Zinc finger CCHC domain-containing protein 17 (ZCCHC17) in Homo sapiens

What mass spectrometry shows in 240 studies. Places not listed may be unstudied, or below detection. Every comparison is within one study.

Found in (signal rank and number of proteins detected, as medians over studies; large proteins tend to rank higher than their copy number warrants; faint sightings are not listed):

neurons	#1500 of 5800 (1 study)
double-positive cells	#1900 of 5800 (1 study)
A673 cells	#2300 of 6300 (1 study)
K029A cells	#2500 of 6600 (1 study)
neural progenitor cells	#2700 of 6700 (2 studies, 1700 to 3600)
OMM2.3 cells	#1900 of 3300 (1 study)
Flp-In T-REx 293 cells	#3100 of 8300 (1 study)
SK-MEL-28 cells	#3600 of 11000 (1 study)
embryoid bodies	#3000 of 7200 (1 study)
telencephalic organoids	#2900 of 5900 (1 study)
NT2-D1 cells	#2600 of 4800 (1 study)
KM12L4a cells	#2900 of 5600 (1 study)
WM239A cells	#3300 of 7200 (1 study)
mobilized peripheral blood CD34+ cells	#3700 of 8300 (1 study)
MD55A3 cells	#3500 of 7700 (1 study)
BT-549 cells	#3500 of 7500 (1 study)
451Lu cells	#2600 of 4000 (1 study)
granulosa cells	#3200 of 5700 (1 study)
N/TERT-1 keratinocytes	#3500 of 6900 (1 study)
RPMI-8226 cells	#3300 of 6200 (2 studies, 2600 to 4000)
AC16 cells (Homo sapiens with Severe acute respiratory syndrome coronavirus 2)	#2800 of 4400 (1 study)
Ramos cells	#3600 of 6800 (1 study)
dermal microvascular endothelial cells	#3500 of 6500 (1 study)
KM12 cells	#3600 of 6700 (1 study)
iPSC-derived neural cells	#4000 of 8300 (1 study)
LNCaP cells	#3500 of 6300 (1 study)
SK-MEL-2 cells	#3600 of 6600 (1 study)
leukemic stem/progenitor cells	#3900 of 7800 (1 study)
Hs 578T cells	#3300 of 5500 (1 study)
SUM159PT cells	#3600 of 6400 (1 study)
iPSC-derived cardiomyocytes	#4700 of 11000 (1 study)
MEL202 R625G-DEG cells	#4000 of 7900 (1 study)
A375 cells	#3700 of 6400 (8 studies, middle half 3100 to 4000)
LS180 cells	#4800 of 11000 (1 study)
MDA-MB-468 cells	#4800 of 11000 (1 study)
SK-MEL-239 cells	#3200 of 4700 (1 study)
AC16 cells	#3700 of 6500 (2 studies, 3400 to 4000)
iPSC-derived neurons	#4000 of 7500 (4 studies, 2400 to 4300)
TIG-3 cells	#3800 of 6700 (1 study)
neural stem cells	#4300 of 8400 (2 studies, 3000 to 5600)
hESC-derived organoids	#4000 of 7200 (1 study)
peripheral blood mononuclear cells	#3600 of 5900 (1 study)
colorectal cancer organoids	#3700 of 6200 (1 study)
iPSC-derived microglia	#3900 of 6700 (2 studies, 3700 to 4000)
cervical squamous cell carcinoma cells	#3800 of 6300 (1 study)
Huh7 cells (Homo sapiens with Severe acute respiratory syndrome coronavirus 2)	#3700 of 5900 (2 studies, 2900 to 4500)
AML cells	#3800 of 6200 (2 studies, 3600 to 3900)
U937 cells	#3800 of 6100 (2 studies, 2700 to 4800)
HepG2 cells	#4200 of 7300 (9 studies, middle half 3800 to 5000)
ARPE-19 cells	#4400 of 8300 (1 study)
MEG-01 cells	#4200 of 7300 (2 studies, 3900 to 4400)
Huh7 cells	#4300 of 7500 (6 studies, 3900 to 5500)
PANC-1 cells	#4600 of 8600 (1 study)
HEK293T cells	#4400 of 7700 (12 studies, middle half 3700 to 5000)
induced neurons	#4400 of 7600 (3 studies, 3700 to 6300)
U2OS cells	#4400 of 7700 (4 studies, 4100 to 6400)
MCF7 and T47D cells	#4300 of 7400 (1 study)
K562 cells	#4200 of 7000 (10 studies, middle half 3700 to 4300)
MIA PaCa-2 cells	#4000 of 6400 (4 studies, 2600 to 5400)
293T cells	#4400 of 7600 (1 study)
MDA-MB-231 cells	#4400 of 7500 (6 studies, 3600 to 4800)
BT-20 cells	#4600 of 8100 (1 study)
NCI-H929 cells	#4700 of 8500 (1 study)
lymphoma cell lines	#4900 of 9100 (1 study)
A375R cells	#3800 of 5600 (1 study)
Kasumi-1 cells	#3900 of 5900 (1 study)
HEK293 cells	#4300 of 7300 (21 studies, middle half 3900 to 4700)
NCI-H1568 cells	#4300 of 7200 (1 study)
293T cells (Homo sapiens with Severe acute respiratory syndrome coronavirus 2)	#4400 of 7600 (1 study)
KYSE-270 cells	#4600 of 8300 (1 study)
T-REx-293 cells	#4800 of 8900 (1 study)
colon cancer cells	#4100 of 6100 (1 study)
peripheral blood AML blasts	#3900 of 5500 (1 study)
endothelial colony forming cells	#4800 of 8300 (1 study)
SW480 cells	#4800 of 8500 (3 studies, 4300 to 4800)
cerebral organoids	#4400 of 7200 (2 studies, 3800 to 5100)
HFFF-TERT fibroblasts (Homo sapiens with Human betaherpesvirus 5)	#4600 of 7800 (1 study)
foreskin fibroblasts	#4500 of 7200 (1 study)
retinal pigment epithelium	#4500 of 7100 (1 study)
HT-29 cells	#4900 of 8300 (2 studies, 3700 to 6000)
iPSC-derived neuronal cells	#4700 of 7600 (1 study)
LPS141 cells	#4400 of 6600 (1 study)
Calu-3 cells (Homo sapiens with Severe acute respiratory syndrome coronavirus 2)	#4600 of 7400 (2 studies, 4200 to 5000)
RKO cells	#4500 of 7000 (1 study)
Merkel cell carcinoma xenograft tumor (Homo sapiens with Mus musculus)	#5600 of 11000 (1 study)
SKOV3-IP1 cells	#4300 of 6300 (1 study)
white matter	#4500 of 6900 (1 study)
T24 cells	#4800 of 7700 (2 studies, 3900 to 5700)
EBC-1 cells	#4600 of 7100 (1 study)
MFM223 and MDA-MB-231 cells	#4500 of 6900 (1 study)
GP2d cells	#4300 of 6200 (1 study)
MCF7 cells	#4900 of 7900 (4 studies, 3500 to 5400)
OVCAR-8 cells	#4500 of 6600 (1 study)
brain endothelial cells	#5100 of 8500 (1 study)
Calu-3 cells	#4700 of 7400 (1 study)
H441 cells	#4900 of 7700 (2 studies, 4500 to 5300)
lung endothelial cells	#5100 of 8500 (1 study)
kidney endothelial cells	#5100 of 8500 (1 study)
blood outgrowth endothelial cells	#5100 of 8300 (1 study)
HFFF-TERT fibroblasts (Homo sapiens with human cytomegalovirus)	#4800 of 7300 (1 study)
NALM-6 cells	#5100 of 8100 (1 study)
SU.86.86 cells	#5100 of 7900 (1 study)
Huh7 cells (Homo sapiens with MERS coronavirus)	#4700 of 6900 (1 study)
TEX cells	#4700 of 6800 (1 study)
GAMG cells	#4800 of 7000 (2 studies, 4500 to 5000)
HCT116 cells	#5400 of 8700 (5 studies, 4400 to 6600)
KBM-7 cells	#5000 of 7500 (1 study)
fibroblasts (Homo sapiens with Murine respirovirus)	#4900 of 7300 (1 study)
fibroblasts (Homo sapiens with Human betaherpesvirus 5)	#4800 of 6900 (1 study)
cardiac endothelial cells	#5300 of 8400 (1 study)
LM2 cells	#5000 of 7400 (1 study)
MM.1S cells	#4800 of 6900 (4 studies, 3200 to 5400)
induced pluripotent stem cells	#5100 of 7800 (7 studies, 3400 to 5400)
CD34+ hematopoietic stem/progenitor cells	#4800 of 7000 (1 study)
HAP1 cells	#5100 of 7900 (4 studies, 4300 to 5700)
JJN-3 cells	#5300 of 8400 (1 study)
HMC3 cells	#5200 of 8100 (2 studies, 5100 to 5400)
PC-3 cells	#5500 of 9000 (1 study)
NCI-H660 cells	#5700 of 9500 (1 study)
liver endothelial cells	#5500 of 8400 (1 study)
fibroblasts	#5100 of 7300 (1 study)
HMy2.C1R cells	#5300 of 7700 (1 study)
mammary xenograft tumor (Homo sapiens with Mus musculus)	#5400 of 8100 (1 study)
CD4+ T cells	#5300 of 7700 (1 study)
HUVEC	#5700 of 8900 (2 studies, 5300 to 6100)
iPSC-derived macrophages	#5800 of 9100 (1 study)
TT cells	#5500 of 8100 (1 study)
1321N1 cells	#6300 of 11000 (1 study)
HT-1080 cells	#5700 of 8500 (2 studies)
A549 cells (Homo sapiens with Influenza A virus)	#5700 of 8600 (1 study)
trophectoderm-like cells	#5700 of 8600 (1 study)
OPM-2 cells	#5600 of 8100 (1 study)
iPSC-derived dopaminergic neurons	#5800 of 8800 (1 study)
aortic endothelial cells	#5800 of 8600 (1 study)
LP-1 cells	#5600 of 8100 (1 study)
embryonic stem cells	#6000 of 9000 (3 studies, 3300 to 6200)
prostate cancer cells	#6300 of 9600 (1 study)
SH-SY5Y cells	#6200 of 9400 (3 studies, 4900 to 6400)
SNU-C5 cells (Homo sapiens with Escherichia coli)	#6300 of 9100 (1 study)

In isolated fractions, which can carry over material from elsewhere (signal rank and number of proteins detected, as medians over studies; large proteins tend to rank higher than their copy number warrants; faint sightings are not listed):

K562 cells, lysosomes	#190 of 3700 (1 study)
K562 cells, lysosomal insoluble fraction	#640 of 3600 (1 study)
HEK293F cells, sucrose cushion pellet	#530 of 2000 (1 study)

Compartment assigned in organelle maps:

nucleus	U2OS cells, NCI-H1975 cells, NCI-H2009 cells, NCI-H727 cells, HEK293 cells, SGBS adipocytes
high-density nucleosol, including ribosome	HCC827 cells, MCF7 cells, NCI-H322 cells, U251 cells

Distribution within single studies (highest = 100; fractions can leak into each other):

HCC1569 cells 100, HCC70 cells 76, HCC1187 cells 72, BT-549 cells 70, down to LCC2 cells 40
HCC2157 cells 100, MDA-MB-453 cells 65, MDA-MB-468 cells 64, HCC1599 cells 61, down to SUM185PE cells 50
embryoid bodies 100, induced pluripotent stem cells 81, foreskin fibroblasts 54
induced pluripotent stem cells 100, HT-29 cells 84, RKO cells 55
A375 cells 100, SK-MEL-3 cells 92, G-361 cells 78, RPMI-7951 cells 50, down to SH-4 cells 34
ALL-PO cells 100, TALL-104 cells 84, REH cells 82, TANOUE cells 78, down to COG-LL-402h cells 48
fractions of HEK293T cells: REEP5-positive ER membrane vesicles 100, microsomes 76, whole 42

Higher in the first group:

migrasomes purified from human 786-O renal carcinoma cells; ITM2B knockdown vs control: 1.5-fold (n=3)
human A673 Ewing sarcoma cells; 3D culture vs 2D adherent culture, control shGFP cells: 1.4-fold (n=3)
human Calu-3 lung adenocarcinoma cells; ancestral SARS-CoV-2 (7 days) vs UV-inactivated ancestral virus: 1.3-fold (n=3)
embryoid bodies differentiated from human HS980 embryonic stem cells vs human HS980 embryonic stem cells; embryoid body differentiation vs undifferentiated stem cells: 1.3-fold (n=3)
patient-derived GNS166 glioma stem cells cultured as adherent neural stem cell cultures; 5 µM FRB44 vs untreated: 2.5-fold (n=4)
patient-derived GNS166 glioma stem cells cultured as adherent neural stem cell cultures; 5 µM FRB56 vs untreated: 2.6-fold (n=4)
human HEK293 wild-type cells; hypoxia (1% O2, 1 week) vs normoxia (21% O2): 2.2-fold (n=3)
human HEK293T cells; MG132 vs DMSO in complete medium: 1.6-fold (n=4)
human HEK293T cells; MLN4924 vs DMSO in complete medium: 1.6-fold (n=4)
human HT-29 colorectal adenocarcinoma cells; 25 µM mitragynine (24 h) vs DMSO vehicle: 1.6-fold (n=5)
human HT-29 colorectal adenocarcinoma cells; 50 µM mitragynine (24 h) vs DMSO vehicle: 2.5-fold (n=5)
H9 human embryonic stem cells differentiating into induced neurons by NGN2 induction; day 8 vs day 0 of neuronal differentiation: 1.6-fold (n=2)
H9 human embryonic stem cells differentiating into induced neurons by NGN2 induction; day 10 vs day 0 of neuronal differentiation: 2-fold (n=2)
H9 human embryonic stem cells differentiating into induced neurons by NGN2 induction; day 12 vs day 0 of neuronal differentiation: 1.9-fold (n=2)
human iPSC-derived cells carrying doxycycline-inducible NGN2, cultured feeder-free; day 7 of neuronal induction vs undifferentiated iPSCs: 1.6-fold (n=3)
human iPSC-derived cells carrying doxycycline-inducible NGN2, cultured feeder-free; day 14 of neuronal induction vs undifferentiated iPSCs: 1.6-fold (n=3)
human induced pluripotent stem cells 201B7 vs human dermal fibroblasts HDF1388 in culture; iPSC 201B7 vs parental dermal fibroblasts: 1.6-fold (n=3)
human KOLF2.1J iPSCs differentiated into neurons in culture; day 10 of neuronal differentiation vs undifferentiated iPSCs: 2.1-fold (n=5)
human KOLF2.1J iPSCs differentiated into neurons in culture; day 14 of neuronal differentiation vs undifferentiated iPSCs: 2.4-fold (n=5)
human KOLF2.1J iPSCs differentiated into neurons in culture; day 21 of neuronal differentiation vs undifferentiated iPSCs: 2.1-fold (n=5)
human KOLF2.1J iPSCs differentiated into neurons in culture; day 28 of neuronal differentiation vs undifferentiated iPSCs: 1.5-fold (n=5)
human Ff-I01 iPSCs differentiated into hepatocyte-like cells in 2D culture; day 7 of differentiation vs day 0 iPSCs: 1.5-fold (n=3)
human Ff-I01 iPSCs differentiated into hepatocyte-like cells in 2D culture; day 9 of differentiation vs day 0 iPSCs: 1.7-fold (n=3)
human Ff-I01 iPSCs differentiated into hepatocyte-like cells in 2D culture; day 11 of differentiation vs day 0 iPSCs: 1.3-fold (n=3)
human LUHMES cells differentiated towards neurons in culture; day 15 of differentiation vs day 0, wild type: quantified only in WT day 15 (n=3)
human PaTu-8902 pancreatic cancer cells; 500 nM brequinar (7 days) vs DMSO: 1.4-fold (n=3)
human PaTu-8902 pancreatic cancer cells; 5 uM brequinar (7 days) vs DMSO: 1.4-fold (n=3)
human SH-SY5Y neuroblastoma cells; differentiated vs undifferentiated, wild type: 2.1-fold (n=3)

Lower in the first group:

human 1BR3-hTERT immortalized fibroblasts; 6 Gy irradiation (48 h) vs untreated, in PBRM1 knockout cells: 1.6-fold (n=2)
primary B cells isolated from human peripheral blood and cultured; EBV infection (2 days) vs uninfected: 1.4-fold (n=3)
primary B cells isolated from human peripheral blood and cultured; EBV infection (4 days) vs uninfected: 1.4-fold (n=3)
primary B cells isolated from human peripheral blood and cultured; EBV infection (7 days) vs uninfected: 1.5-fold (n=3)
human Huh7 hepatoma cells; MERS-CoV infection (24 h) vs mock: 1.8-fold (n=3)
human Huh7 hepatoma cells; SARS-CoV infection (24 h) vs mock: 2.2-fold (n=3)
human Huh7 cells; 10 µM DUBTAC A1 (48 h) vs DMSO: 1.6-fold (n=3)
human iPSC-derived cardiomyocytes; day 60 vs day 5 of maturation, wild type: 4.3-fold (n=3)
human iPSC-derived cardiomyocytes; day 60 vs day 5 of maturation, cTnC D65A mutant: quantified only in D65A day 5 (n=3)
human K029A melanoma cells; chronic BRAF-inhibitor resistant vs parental, both DMSO-treated: 1.5-fold (n=3)
lysosomes isolated by Lyso-IP from human K562 CRISPRi cells (total lysosomal extract); ATP6V1E1 knockdown vs non-targeting control: 23-fold (n=3)
human LM3 hepatocellular carcinoma cells; MALAT1 knockdown vs negative control: quantified only in control (n=3)
pancreatic cells differentiated in vitro from human embryonic stem cell line HUES8; day 59 duct-like organoids vs day 13 pancreatic progenitors: 1.9-fold (n=3)

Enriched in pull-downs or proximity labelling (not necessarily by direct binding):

RNA pull-downs from nuclear extract of human cultured cells; modified AMANZI A RNA pull-down vs sense control RNA pull-down: 3-fold (n=3)
RNA pull-downs from nuclear extract of human cultured cells; unmodified AMANZI A RNA pull-down vs sense control RNA pull-down: 2.8-fold (n=3)
RNA pull-downs from nuclear extract of human cultured cells; AMANZI G RNA pull-down vs sense control RNA pull-down: 2.1-fold (n=3)
streptavidin pull-downs of BioID-labelled proteins from human Flp-In T-REx 293 cells; UXT BioID vs EGFP BioID, starvation: quantified only in UXT starved (n=3)
streptavidin BioID pull-downs from human HEK293 T-REx Flp-In cells; BirA*-CAPAM pull-down vs BirA* alone: 2.8-fold (n=3)
streptavidin BioID pull-downs from human HEK293 T-REx Flp-In cells; BirA*-CAPAM pull-down vs NLS-BirA*: 2.2-fold (n=3)
streptavidin BioID pull-downs from human HEK293 T-REx Flp-In cells; METTL3-BirA* (C-terminal) pull-down vs BirA* alone: 3.5-fold (n=4)
streptavidin BioID pull-downs from human HEK293 T-REx Flp-In cells; METTL3-BirA* (C-terminal) pull-down vs NLS-BirA*: 2.2-fold (n=4)
streptavidin BioID pull-downs from human HEK293 T-REx Flp-In cells; BirA*-METTL3 (N-terminal) pull-down vs BirA* alone: 2.6-fold (n=4)
anti-V5 pull-downs from human HAP1 cells; GSE1-V5 pull-down vs untagged control pull-down, both etoposide-treated: quantified only in GSE1-V5 etoposide (n=3)
anti-GFP pull-downs from human HCT116 cells; UTP4-GFP pull-down vs control: 2-fold (n=3)
streptavidin pull-downs from human HCT116 cells; RPN11-biotin pull-down vs untagged wild-type control, not crosslinked: 2.5-fold (n=2)
APEX proximity-labelling streptavidin pull-downs from human HEK293 cells expressing mu-opioid receptor; EYA4-APEX vs cytosolic APEX: 4.6-fold (n=3)
streptavidin pull-downs of miniTurbo proximity labelling in human Flp-In T-REx 293 cells; RIPK2-miniTurbo pull-down vs GFP-miniTurbo, both DMSO: 2.3-fold (n=3)
anti-GFP co-IPs from human HEK293T cells expressing eGFP-tagged proteins; P525L eGFP-FUS co-IP vs FLAG-eGFP control co-IP: quantified only in P525L FUS (n=3)
human 293T cells; organic solvent extraction followed by Ti4+-IMAC capture vs total cell lysate: 15-fold (n=3)
human 293T cells; organic solvent extraction of cross-linked nucleic acid-protein complexes vs total cell lysate: 6.1-fold (n=3)
Af1521 macrodomain pull-downs from human HEK293T cells expressing YFP-PARP14 vs empty control-bead pull-downs from human HEK293T cells expressing YFP-PARP14; Af1521 beads vs empty beads, with wild-type PARP14 expressed: 2.9-fold (n=5, technical repeats)
Af1521 macrodomain pull-downs from human HEK293T cells expressing YFP-PARP14 vs empty control-bead pull-downs from human HEK293T cells expressing YFP-PARP14; Af1521 beads vs empty beads, with macrodomain 1 mutant PARP14 expressed: 2.2-fold (n=5, technical repeats)
immunoprecipitates from human HEK293T cells; anti-GFP vs anti-IgG pull-down, cells expressing mRFP-Q74 and GFP-SPP: 2.3-fold (n=3)
streptavidin pull-downs of biotinylated proteins from human HEK-293T cells transduced with lentiviral constructs; TurboID::SQSTM1 pull-down vs TurboID alone: 4.5-fold (n=4)
pull-downs from Krukenberg carcinoma tumor tissue (ovary) of a patient, second affinity capture set with RNasin; anti-ORF1p pull-down vs mouse IgG pull-down: 3-fold (n=3)

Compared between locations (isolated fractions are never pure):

Homo sapiens CD4+ T cells; nucleus vs cytosol, resting cells: 2.9-fold higher (n=3)
Homo sapiens; fibroblasts vs iPSCs: 1.5-fold lower (n=3)
Homo sapiens HEK293F cells; nuclear fraction vs cytoplasmic fraction: quantified only in nucleus input (n=4)
human HEK293T cells expressing cleavable epitope-tagged REEP5; microsomes vs cell lysate: 1.7-fold higher (n=3)
human neural stem cells; nucleus vs whole cell input: 1.8-fold higher (n=4)
human neural stem cells; nucleus vs cytosol: 1.6-fold higher (n=4)
Homo sapiens; hSYN1::dTomato+ neurons vs SOX2::EGFP+ progenitors at day 60: 1.3-fold higher (n=3)
Homo sapiens; hSYN1::dTomato+ neurons vs SOX2::EGFP+ progenitors at day 90: 1.6-fold higher (n=3)
Homo sapiens; hSYN1::dTomato+ neurons vs SOX2::EGFP+ progenitors at day 120: 1.4-fold higher (n=3)
Homo sapiens; RKO cells vs iPSCs: 1.8-fold lower (n=3)

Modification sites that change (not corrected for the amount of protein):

K56 acetylation (Q9NP64): human HAP1 cells; HDAC3 knockout with catalytically inactive HDAC3 vs wild type: 1.4-fold higher (n=3)
S114 phosphorylation (Q9NP64): human cardiac myocytes (HCM) in culture; 10% serum (10 min) vs untreated: 2.9-fold higher (n=4)
S114 phosphorylation (Q9NP64): human HaCaT cells; 10% serum (10 min) vs untreated: 1.9-fold higher (n=4)
S114 phosphorylation (Q9NP64): human hepatocellular carcinoma cells, phosphopeptide-enriched; glucagon vs vehicle: 8.9-fold higher (n=4)
S114 phosphorylation (Q9NP64): human MCF7 breast cancer cells; palbociclib-resistant vs palbociclib-sensitive, both LTED in oestrogen-deprived medium: 3.5-fold higher (n=3)
S114 phosphorylation (Q9NP64): human MIA PaCa-2 cells; 10% serum (10 min) vs untreated: 3.1-fold higher (n=4)
S114 phosphorylation (Q9NP64): human ML-1 cells; 10% serum (10 min) vs untreated: 1.8-fold higher (n=4)
S114 phosphorylation (Q9NP64): human OVCAR5 ovarian cancer cells; cisplatin for 24 h vs untreated, V5 control cells: 1.7-fold lower (n=4)
S114 phosphorylation (Q9NP64): human OVCAR5 ovarian cancer cells; cisplatin for 24 h vs untreated, V5-CT45 cells: 1.8-fold lower (n=4)
S114 phosphorylation (Q9NP64): human retinal pigment epithelial cells; okadaic acid vs untreated: 1.4-fold higher (n=3)
S114 phosphorylation (Q9NP64): human SU-DHL-4 cells; additional 10% serum (10 min) vs untreated: 1.5-fold higher (n=4)
S114 phosphorylation (Q9NP64): human U251 glioblastoma cells; 10 µM ALGERNON (72 h) vs untreated: 1.9-fold higher (n=4)